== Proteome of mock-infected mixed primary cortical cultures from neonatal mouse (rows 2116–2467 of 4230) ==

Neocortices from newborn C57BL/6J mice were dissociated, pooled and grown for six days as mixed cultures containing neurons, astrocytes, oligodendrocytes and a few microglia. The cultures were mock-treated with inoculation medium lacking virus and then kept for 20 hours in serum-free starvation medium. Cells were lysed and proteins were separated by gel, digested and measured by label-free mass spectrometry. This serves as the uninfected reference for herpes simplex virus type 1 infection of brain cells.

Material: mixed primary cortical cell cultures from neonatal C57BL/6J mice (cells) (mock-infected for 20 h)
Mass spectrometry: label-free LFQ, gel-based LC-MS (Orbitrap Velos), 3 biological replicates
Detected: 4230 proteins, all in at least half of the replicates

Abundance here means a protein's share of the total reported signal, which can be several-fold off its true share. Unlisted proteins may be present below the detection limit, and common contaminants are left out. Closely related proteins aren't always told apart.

rank,gene,description,share (ppm),seen in
2116,Rab4a,Ras-related protein Rab-4A,25,3/3
2117,Dlg1,Disks large homolog 1,25,3/3
2118,Rpap3,RNA polymerase II-associated protein 3,25,3/3
2119,Rpa3,Replication protein A 14 kDa subunit,25,3/3
2120,Vps51,Vacuolar protein sorting-associated protein 51 homolog,25,3/3
2121,Hgs,Hepatocyte growth factor-regulated tyrosine kinase substrate,25,3/3
2122,Itfg1,T-cell immunomodulatory protein,25,3/3
2123,Gtpbp1,GTP-binding protein 1,25,3/3
2124,Rab35,Ras-related protein Rab-35,25,3/3
2125,Abcf1,ATP-binding cassette sub-family F member 1,25,3/3
2126,Setd7,Histone-lysine N-methyltransferase SETD7,25,3/3
2127,Golt1b,Vesicle transport protein GOT1B,25,3/3
2128,Nudt9,"ADP-ribose pyrophosphatase, mitochondrial",25,3/3
2129,Htra2,"Serine protease HTRA2, mitochondrial",25,3/3
2130,Rab23,Ras-related protein Rab-23,24,3/3
2131,Hmgcl,"Hydroxymethylglutaryl-CoA lyase, mitochondrial",24,3/3
2132,Usp47,Ubiquitin carboxyl-terminal hydrolase 47,24,3/3
2133,Mrps35,Small ribosomal subunit protein mS35,24,3/3
2134,Igfbp2,Insulin-like growth factor-binding protein 2,24,3/3
2135,Igsf3,Immunoglobulin superfamily member 3,24,3/3
2136,Surf4,Surfeit locus protein 4,24,3/3
2137,Atrx,Transcriptional regulator ATRX,24,3/3
2138,Pgm3,Phosphoacetylglucosamine mutase,24,3/3
2139,Mblac2,Acyl-coenzyme A thioesterase MBLAC2,24,2/3
2140,Pak1,Serine/threonine-protein kinase PAK 1,24,3/3
2141,Olfm1,Noelin,24,2/3
2142,Hmga1,High mobility group protein HMG-I/HMG-Y,24,3/3
2143,Prpf4,U4/U6 small nuclear ribonucleoprotein Prp4,24,3/3
2144,Pip4p2,"Type 2 phosphatidylinositol 4,5-bisphosphate 4-phosphatase",24,3/3
2145,Cpne2,Copine-2,24,3/3
2146,Ptk7,Inactive tyrosine-protein kinase 7,24,3/3
2147,Syngr1,Synaptogyrin-1,24,3/3
2148,Gmpr2,GMP reductase 2,24,3/3
2149,Mrpl2,Large ribosomal subunit protein uL2m,24,3/3
2150,Oxa1l,Mitochondrial inner membrane protein OXA1L,24,2/3
2151,Cdk5,Cyclin-dependent kinase 5,24,3/3
2152,Ube2h,Ubiquitin-conjugating enzyme E2 H,24,3/3
2153,Robo2,Roundabout homolog 2,24,3/3
2154,Rsf1,Remodeling and spacing factor 1,24,3/3
2155,Mrpl37,Large ribosomal subunit protein mL37,24,3/3
2156,Kif3a,Kinesin-like protein KIF3A,24,3/3
2157,Prpsap1,Phosphoribosyl pyrophosphate synthase-associated protein 1,24,3/3
2158,Mrpl40,Large ribosomal subunit protein mL40,24,3/3
2159,Mrpl23,Large ribosomal subunit protein uL23m,24,3/3
2160,Farp1,"FERM, ARHGEF and pleckstrin domain-containing protein 1",24,3/3
2161,Ppp1r9b,Neurabin-2,24,3/3
2162,Eri3,ERI1 exoribonuclease 3,23,3/3
2163,Zpr1,Zinc finger protein ZPR1,23,3/3
2164,Elp4,Elongator complex protein 4,23,3/3
2165,Psmg3,Proteasome assembly chaperone 3,23,3/3
2166,Rcn1,Reticulocalbin-1,23,3/3
2167,Gfm1,"Elongation factor G, mitochondrial",23,3/3
2168,Mrpl9,Large ribosomal subunit protein bL9m,23,3/3
2169,Arvcf,Splicing regulator ARVCF,23,2/3
2170,Macrod1,ADP-ribose glycohydrolase MACROD1,23,2/3
2171,Pfdn6,Prefoldin subunit 6,23,3/3
2172,Carm1,Histone-arginine methyltransferase CARM1,23,3/3
2173,Csnk1e,Casein kinase I isoform epsilon,23,3/3
2174,Dnajc19,Mitochondrial import inner membrane translocase subunit TIM14,23,3/3
2175,Ubr5,E3 ubiquitin-protein ligase UBR5,23,3/3
2176,Eml4,Echinoderm microtubule-associated protein-like 4,23,3/3
2177,FAM120A,Constitutive coactivator of PPAR-gamma-like protein 1,23,3/3
2178,Gbf1,Golgi-specific brefeldin A-resistance guanine nucleotide exchange factor 1,23,3/3
2179,Mtco1,Cytochrome c oxidase subunit 1,23,3/3
2180,Plxna4,Plexin-A4,23,3/3
2181,Snap25,Synaptosomal-associated protein 25,23,3/3
2182,Isca2,"Iron-sulfur cluster assembly 2 homolog, mitochondrial",23,3/3
2183,Rbfox2/Rbfox1,RNA binding protein fox-1 homolog 2,23,3/3
2184,Vrk1,Serine/threonine-protein kinase VRK1,23,3/3
2185,Bclaf1,Bcl-2-associated transcription factor 1,23,3/3
2186,Myof,Myoferlin,23,3/3
2187,Tubg2/Tubg1,Tubulin gamma-2 chain,23,3/3
2188,Ddx19a,ATP-dependent RNA helicase DDX19A,23,3/3
2189,Mcu,"Calcium uniporter protein, mitochondrial",23,3/3
2190,Syngr3,Synaptogyrin-3,23,3/3
2191,Birc6,Dual E2 ubiquitin-conjugating enzyme/E3 ubiquitin-protein ligase BIRC6,23,3/3
2192,Cfdp1,Craniofacial development protein 1,23,3/3
2193,Osbpl8,Oxysterol-binding protein-related protein 8,23,3/3
2194,Tial1,Nucleolysin TIAR,23,3/3
2195,Bag5,BAG family molecular chaperone regulator 5,23,3/3
2196,Ufm1,Ubiquitin-fold modifier 1,23,3/3
2197,Enpp4,Bis(5'-adenosyl)-triphosphatase enpp4,23,3/3
2198,Ccdc25,Coiled-coil domain-containing protein 25,23,3/3
2199,Sugp2,SURP and G-patch domain-containing protein 2,23,3/3
2200,Neo1,Neogenin,23,3/3
2201,Prkra,Interferon-inducible double-stranded RNA-dependent protein kinase activator A,22,2/3
2202,Chmp2a,Charged multivesicular body protein 2a,22,3/3
2203,Sirpa,Tyrosine-protein phosphatase non-receptor type substrate 1,22,3/3
2204,Zmpste24,CAAX prenyl protease 1 homolog,22,3/3
2205,Bcas2,Pre-mRNA-splicing factor SPF27,22,3/3
2206,Utrn,Utrophin,22,3/3
2207,Mrpl46,Large ribosomal subunit protein mL46,22,3/3
2208,Mrpl43,Large ribosomal subunit protein mL43,22,3/3
2209,Cdk4,Cyclin-dependent kinase 4,22,3/3
2210,Eppk1,Epiplakin,22,3/3
2211,Xrcc5,X-ray repair cross-complementing protein 5,22,3/3
2212,Mapk10/Mapk9,Mitogen-activated protein kinase 10,22,3/3
2213,Relch,RAB11-binding protein RELCH,22,3/3
2214,Cfap20,Cilia- and flagella-associated protein 20,22,3/3
2215,Diablo,Diablo IAP-binding mitochondrial protein,22,3/3
2216,Rbm4,RNA-binding protein 4,22,3/3
2217,Cavin1,Caveolae-associated protein 1,22,2/3
2218,Tiprl,TIP41-like protein,22,3/3
2219,Ndufaf1,"Complex I intermediate-associated protein 30, mitochondrial",22,3/3
2220,Iah1,Isoamyl acetate-hydrolyzing esterase 1 homolog,22,3/3
2221,Polr2e,"DNA-directed RNA polymerases I, II, and III subunit RPABC1",22,3/3
2222,Cand2,Cullin-associated NEDD8-dissociated protein 2,22,3/3
2223,Gga1,ADP-ribosylation factor-binding protein GGA1,22,3/3
2224,Lrrc40,Leucine-rich repeat-containing protein 40,22,3/3
2225,Ncapg,"Non-SMC condensin I complex, subunit G",22,3/3
2226,Nfs1,Cysteine desulfurase,22,3/3
2227,Phka1,"Phosphorylase b kinase regulatory subunit alpha, skeletal muscle isoform",22,3/3
2228,Map2k1,Dual specificity mitogen-activated protein kinase kinase 1,22,3/3
2229,Exoc4,Exocyst complex component 4,22,3/3
2230,Kpna2,Importin subunit alpha-1,22,3/3
2231,Gpx8,Probable glutathione peroxidase 8,22,2/3
2232,B4galnt1,"Beta-1,4 N-acetylgalactosaminyltransferase 1",22,2/3
2233,Atxn2l,Ataxin-2-like protein,22,3/3
2234,Nme3,Nucleoside diphosphate kinase 3,22,3/3
2235,Pcbp3,Poly(rC)-binding protein 3,22,3/3
2236,Agfg1,Arf-GAP domain and FG repeat-containing protein 1,22,3/3
2237,Ina,Alpha-internexin,22,3/3
2238,Dnajb1,DnaJ homolog subfamily B member 1,22,3/3
2239,Csnk1a1,Casein kinase I isoform alpha,22,3/3
2240,Cdkn2aip,CDKN2A-interacting protein,22,3/3
2241,Snu13,NHP2-like protein 1,22,3/3
2242,Ifitm3,Interferon-induced transmembrane protein 3,22,3/3
2243,Tmem126a,Transmembrane protein 126A,22,3/3
2244,Negr1,Neuronal growth regulator 1,21,3/3
2245,Vamp2,Vesicle-associated membrane protein 2,21,3/3
2246,Trappc4,Trafficking protein particle complex subunit 4,21,3/3
2247,Aga,N(4)-(beta-N-acetylglucosaminyl)-L-asparaginase,21,3/3
2248,Lamc1,Laminin subunit gamma-1,21,3/3
2249,Stag2,Cohesin subunit SA-2,21,3/3
2250,Top3b,DNA topoisomerase 3-beta-1,21,3/3
2251,Rabgap1,Rab GTPase-activating protein 1,21,3/3
2252,Fam136a,Protein FAM136A,21,3/3
2253,Lpcat1,Lysophosphatidylcholine acyltransferase 1,21,3/3
2254,Prcp,Lysosomal Pro-X carboxypeptidase,21,3/3
2255,Wdr48,WD repeat-containing protein 48,21,3/3
2256,Abcb7,"Iron-sulfur clusters transporter ABCB7, mitochondrial",21,3/3
2257,Fut8,"Alpha-(1,6)-fucosyltransferase",21,3/3
2258,Cpq,Carboxypeptidase Q,21,3/3
2259,Smpd1,Sphingomyelin phosphodiesterase,21,3/3
2260,Asap1,"Arf-GAP with SH3 domain, ANK repeat and PH domain-containing protein 1",21,3/3
2261,Lamtor5,Ragulator complex protein LAMTOR5,21,3/3
2262,Pck2,"Phosphoenolpyruvate carboxykinase [GTP], mitochondrial",21,3/3
2263,Ephx2,Bifunctional epoxide hydrolase 2,21,2/3
2264,Sf3b5,Splicing factor 3B subunit 5,21,3/3
2265,Syne3,Nesprin-3,21,3/3
2266,Crym,Ketimine reductase mu-crystallin,21,3/3
2267,Ankrd17,Ankyrin repeat domain-containing protein 17,21,3/3
2268,Nit1,Deaminated glutathione amidase,21,3/3
2269,Cnot7,CCR4-NOT transcription complex subunit 7,21,3/3
2270,Bcs1l,Mitochondrial chaperone BCS1,21,3/3
2271,Eml1,Echinoderm microtubule-associated protein-like 1,21,3/3
2272,Pdhx,"Pyruvate dehydrogenase protein X component, mitochondrial",21,3/3
2273,Far1,Fatty acyl-CoA reductase 1,21,3/3
2274,Mtdh,Protein LYRIC,21,3/3
2275,Pdcd4,Programmed cell death protein 4,21,3/3
2276,Cadm3,Cell adhesion molecule 3,21,3/3
2277,Gstk1,Glutathione S-transferase kappa 1,21,3/3
2278,Dut,Deoxyuridine 5'-triphosphate nucleotidohydrolase,21,3/3
2279,Mrps7,Small ribosomal subunit protein uS7m,21,3/3
2280,Camk2a,Calcium/calmodulin-dependent protein kinase type II subunit alpha,21,3/3
2281,Rrm2,Ribonucleoside-diphosphate reductase subunit M2,21,3/3
2282,Washc5,WASH complex subunit 5,21,3/3
2283,Ptprk,Receptor-type tyrosine-protein phosphatase kappa,21,3/3
2284,Prodh,"Proline dehydrogenase 1, mitochondrial",21,2/3
2285,Ube4b,Ubiquitin conjugation factor E4 B,21,3/3
2286,Tcerg1,Transcription elongation regulator 1,20,3/3
2287,Tia1,Cytotoxic granule associated RNA binding protein TIA1,20,3/3
2288,Uqcc2,Ubiquinol-cytochrome c reductase complex assembly factor 2,20,3/3
2289,Pnkp,Bifunctional polynucleotide phosphatase/kinase,20,3/3
2290,Ampd2,AMP deaminase 2,20,3/3
2291,Tspan6,Tetraspanin-6,20,3/3
2292,Nup214,Nuclear pore complex protein Nup214,20,3/3
2293,Mrrf,"Ribosome-recycling factor, mitochondrial",20,3/3
2294,Rsph4a,Radial spoke head protein 4 homolog A,20,3/3
2295,Phf6,PHD finger protein 6,20,3/3
2296,Agps,"Alkyldihydroxyacetonephosphate synthase, peroxisomal",20,3/3
2297,Gk,Glycerol kinase,20,3/3
2298,Mtor,Serine/threonine-protein kinase mTOR,20,3/3
2299,Apip,Methylthioribulose-1-phosphate dehydratase,20,3/3
2300,Arl2,ADP-ribosylation factor-like protein 2,20,2/3
2301,Spcs3,Signal peptidase complex subunit 3,20,2/3
2302,Rpl36,Large ribosomal subunit protein eL36,20,3/3
2303,Dip2c,Dip2c protein,20,3/3
2304,Gcc2,GRIP and coiled-coil domain-containing protein 2,20,3/3
2305,Timm8b,Mitochondrial import inner membrane translocase subunit Tim8 B,20,3/3
2306,Kpna6,Importin subunit alpha-7,20,3/3
2307,Pgpep1,Pyroglutamyl-peptidase 1,20,2/3
2308,Usp39,Ubiquitin carboxyl-terminal hydrolase 39,20,3/3
2309,Nup54,Nuclear pore complex protein Nup54,20,3/3
2310,Ist1,IST1 homolog,20,3/3
2311,Tmem30a,Cell cycle control protein 50A,20,3/3
2312,Hacl1,2-hydroxyacyl-CoA lyase 1,20,3/3
2313,Fam98a,Protein FAM98A,20,3/3
2314,Man2a2,Alpha-mannosidase 2x,20,3/3
2315,Eipr1,EARP and GARP complex-interacting protein 1,20,3/3
2316,Ptgr3,Prostaglandin reductase-3,20,3/3
2317,Oxsr1,Serine/threonine-protein kinase OSR1,20,3/3
2318,Kif1a,Kinesin-like protein KIF1A,20,3/3
2319,Sdf2l1,Stromal cell-derived factor 2-like protein 1,20,3/3
2320,Bdh2,Dehydrogenase/reductase SDR family member 6,20,2/3
2321,Pnn,Pinin,20,3/3
2322,Endod1,Endonuclease domain-containing 1 protein,19,3/3
2323,Txnrd3,Thioredoxin reductase 3,19,3/3
2324,Ptp4a2,Protein tyrosine phosphatase type IVA 2,19,3/3
2325,Gapvd1,GTPase-activating protein and VPS9 domain-containing protein 1,19,3/3
2326,Mgst3,"Glutathione S-transferase 3, mitochondrial",19,3/3
2327,Rpl22l1,Ribosomal protein eL22-like 1,19,3/3
2328,Lhpp,Phospholysine phosphohistidine inorganic pyrophosphate phosphatase,19,3/3
2329,Fbxo22,F-box only protein 22,19,3/3
2330,Commd3,COMM domain-containing protein 3,19,3/3
2331,Lamtor4,Ragulator complex protein LAMTOR4,19,3/3
2332,Ptprs,Receptor-type tyrosine-protein phosphatase S,19,3/3
2333,Ubtf,Nucleolar transcription factor 1,19,3/3
2334,Akr1c14,3-alpha-hydroxysteroid dehydrogenase type 1,19,3/3
2335,Timm10,Mitochondrial import inner membrane translocase subunit Tim10,19,3/3
2336,Enpp5,Ectonucleotide pyrophosphatase/phosphodiesterase family member 5,19,3/3
2337,Arfip1,Arfaptin-1,19,3/3
2338,Smpdl3a,Cyclic GMP-AMP phosphodiesterase SMPDL3A,19,3/3
2339,Coro7,Coronin-7,19,3/3
2340,Rheb,GTP-binding protein Rheb,19,3/3
2341,Dcxr,L-xylulose reductase,19,3/3
2342,Naprt,Nicotinate phosphoribosyltransferase,19,3/3
2343,Lsamp,Limbic system-associated membrane protein,19,3/3
2344,Faf1,FAS-associated factor 1,19,3/3
2345,Mgst1,Microsomal glutathione S-transferase 1,19,3/3
2346,Gripap1,GRIP1 associated protein 1,19,3/3
2347,Sarm1,NAD(+) hydrolase SARM1,19,3/3
2348,Eif4e,Eukaryotic translation initiation factor 4E,19,3/3
2349,Ythdf3,YTH domain-containing family protein 3,19,3/3
2350,Mrpl22,Large ribosomal subunit protein uL22m,19,3/3
2351,Smpdl3b,Acid sphingomyelinase-like phosphodiesterase 3b,19,3/3
2352,Tbc1d15,TBC1 domain family member 15,19,3/3
2353,Nek9,Serine/threonine-protein kinase Nek9,19,3/3
2354,Exoc8,Exocyst complex component 8,19,3/3
2355,Mrpl49,Large ribosomal subunit protein mL49,19,3/3
2356,Plin3,Perilipin-3,19,3/3
2357,Tmx2,Thioredoxin-related transmembrane protein 2,19,3/3
2358,Mix23,Protein MIX23,19,3/3
2359,Mrps9,Small ribosomal subunit protein uS9m,19,3/3
2360,Nrcam,Neuronal cell adhesion molecule,19,3/3
2361,Ap1s2,AP-1 complex subunit sigma-2,19,3/3
2362,Fundc2,FUN14 domain-containing protein 2,19,3/3
2363,Tp53rkb,EKC/KEOPS complex subunit Tp53rkb,19,3/3
2364,Wdr18,WD repeat-containing protein 18,19,3/3
2365,Eif2b1,Translation initiation factor eIF2B subunit alpha,19,3/3
2366,Plcd4,"1-phosphatidylinositol 4,5-bisphosphate phosphodiesterase delta-4",19,2/3
2367,Abhd14b,Putative protein-lysine deacylase ABHD14B,19,3/3
2368,Chid1,Chitinase domain-containing protein 1,18,3/3
2369,Tigar,"Fructose-2,6-bisphosphatase TIGAR",18,3/3
2370,Napg,Gamma-soluble NSF attachment protein,18,3/3
2371,Bpgm,Bisphosphoglycerate mutase,18,3/3
2372,Bola1,BolA-like protein 1,18,3/3
2373,Ppp1r10,Serine/threonine-protein phosphatase 1 regulatory subunit 10,18,3/3
2374,Cul4a,Cullin-4A,18,3/3
2375,Nr2f1,COUP transcription factor 1,18,3/3
2376,Ntmt1,N-terminal Xaa-Pro-Lys N-methyltransferase 1,18,3/3
2377,Aqp4,Aquaporin-4,18,3/3
2378,Mms19,MMS19 nucleotide excision repair protein homolog,18,3/3
2379,Rbbp5,Retinoblastoma-binding protein 5,18,3/3
2380,Mmab,Corrinoid adenosyltransferase MMAB,18,3/3
2381,Rbx1,E3 ubiquitin-protein ligase RBX1,18,3/3
2382,Dpy30,Protein dpy-30 homolog,18,3/3
2383,Gng5,Guanine nucleotide-binding protein G(I)/G(S)/G(O) subunit gamma-5,18,3/3
2384,Cd9,CD9 antigen,18,3/3
2385,Gbp7,Guanylate-binding protein 7,18,2/3
2386,Dnaaf10,Dynein axonemal assembly factor 10,18,3/3
2387,Mtres1,Mitochondrial transcription rescue factor 1,18,3/3
2388,Nup85,Nuclear pore complex protein Nup85,18,3/3
2389,Nxf1,Nuclear RNA export factor 1,18,3/3
2390,Ipo11,Importin-11,18,3/3
2391,Mrpl12,Large ribosomal subunit protein bL12m,18,3/3
2392,Cpsf1,Cleavage and polyadenylation specificity factor subunit 1,18,3/3
2393,Ryr3,Ryanodine receptor 3,18,2/3
2394,Pacc1,Proton-activated chloride channel,18,3/3
2395,Sh3glb1,Endophilin-B1,18,3/3
2396,Ap1s1,AP-1 complex subunit sigma-1A,18,3/3
2397,Hdac1,Histone deacetylase 1,18,3/3
2398,Mbnl1,Muscleblind-like protein 1,18,3/3
2399,Selenot,Thioredoxin reductase-like selenoprotein T,18,3/3
2400,Anxa1,Annexin A1,18,3/3
2401,Cyp20a1,Cytochrome P450 20A1,18,3/3
2402,Nhp2,H/ACA ribonucleoprotein complex subunit 2,18,2/3
2403,Icam1,Intercellular adhesion molecule 1,18,2/3
2404,Nedd4l,E3 ubiquitin-protein ligase NEDD4-like,18,3/3
2405,Nup107,Nuclear pore complex protein Nup107,18,3/3
2406,Sez6l,Seizure 6-like protein,18,3/3
2407,Cstf2,Cleavage stimulation factor subunit 2,18,3/3
2408,Virma,Protein virilizer homolog,18,3/3
2409,Cisd2,CDGSH iron-sulfur domain-containing protein 2,18,3/3
2410,Capg,Macrophage-capping protein,18,3/3
2411,Atp9a,Probable phospholipid-transporting ATPase IIA,18,3/3
2412,Ogfr,Opioid growth factor receptor,18,3/3
2413,Srsf4,Serine/arginine-rich splicing factor 4,18,3/3
2414,Dnaaf5,Dynein axonemal assembly factor 5,18,3/3
2415,Palm,Paralemmin-1,18,3/3
2416,Atl1,Atlastin-1,18,3/3
2417,Mtarc2,Mitochondrial amidoxime reducing component 2,18,3/3
2418,Eps15,Epidermal growth factor receptor substrate 15,18,3/3
2419,Papss2,Bifunctional 3'-phosphoadenosine 5'-phosphosulfate synthase 2,18,3/3
2420,Osbp,Oxysterol-binding protein 1,18,3/3
2421,Ppp4r3a,Serine/threonine-protein phosphatase 4 regulatory subunit 3A,18,3/3
2422,Nt5dc2,5'-nucleotidase domain containing 2,18,2/3
2423,Mt1,Metallothionein-1,18,2/3
2424,Dguok,"Deoxyguanosine kinase, mitochondrial",18,3/3
2425,Ago2,Protein argonaute-2,18,3/3
2426,Ppil1,Peptidyl-prolyl cis-trans isomerase-like 1,18,3/3
2427,Dysf,Dysferlin,18,2/3
2428,Sun2,SUN domain-containing protein 2,18,3/3
2429,Rhob,Rho-related GTP-binding protein RhoB,18,3/3
2430,Tmod3,Tropomodulin-3,18,3/3
2431,Rab8a,Ras-related protein Rab-8A,17,3/3
2432,Marchf5,E3 ubiquitin-protein ligase MARCHF5,17,3/3
2433,Syn1,Synapsin-1,17,3/3
2434,Sumo1,Small ubiquitin-related modifier 1,17,3/3
2435,Oxnad1,Oxidoreductase NAD-binding domain-containing protein 1,17,3/3
2436,Brd3,Bromodomain-containing protein 3,17,3/3
2437,Ptprf,Receptor-type tyrosine-protein phosphatase F,17,3/3
2438,Get4,Golgi to ER traffic protein 4 homolog,17,3/3
2439,Mettl26,Methyltransferase-like 26,17,3/3
2440,Zfpl1,Zinc finger protein-like 1,17,3/3
2441,Tceal5,Transcription elongation factor A protein-like 5,17,3/3
2442,Taok1,Serine/threonine-protein kinase TAO1,17,3/3
2443,Thyn1,Thymocyte nuclear protein 1,17,3/3
2444,Elmo2,Engulfment and cell motility protein 2,17,3/3
2445,Rabggtb,Geranylgeranyl transferase type-2 subunit beta,17,3/3
2446,C4b,Complement C4-B,17,3/3
2447,Commd1,COMM domain-containing protein 1,17,3/3
2448,Gys1,"Glycogen [starch] synthase, muscle",17,3/3
2449,Shmt1,"Serine hydroxymethyltransferase, cytosolic",17,3/3
2450,Nras,GTPase NRas,17,3/3
2451,Ncam2,Neural cell adhesion molecule 2,17,3/3
2452,Bcl2l1,Bcl-2-like protein 1,17,3/3
2453,Stau1,Double-stranded RNA-binding protein Staufen homolog 1,17,3/3
2454,Agpat3,1-acyl-sn-glycerol-3-phosphate acyltransferase gamma,17,3/3
2455,Cpox,"Oxygen-dependent coproporphyrinogen-III oxidase, mitochondrial",17,3/3
2456,Sec24b,"SEC24 homolog B, COPII coat complex component",17,3/3
2457,Bud31,Protein BUD31 homolog,17,2/3
2458,Agap3,"Arf-GAP with GTPase, ANK repeat and PH domain-containing protein 3",17,3/3
2459,Exosc2,Exosome complex component RRP4,17,3/3
2460,Fmr1,Fragile X messenger ribonucleoprotein 1,17,3/3
2461,Acss2,"Acetyl-coenzyme A synthetase, cytoplasmic",17,3/3
2462,Spen,Msx2-interacting protein,17,3/3
2463,Atp6v0a2,V-type proton ATPase 116 kDa subunit a 2,17,3/3
2464,Xpnpep3,Xaa-Pro aminopeptidase 3,17,3/3
2465,Pelp1,"Proline-, glutamic acid- and leucine-rich protein 1",17,3/3
2466,Atg3,Ubiquitin-like-conjugating enzyme ATG3,17,2/3
2467,Rab22a,Ras-related protein Rab-22A,17,3/3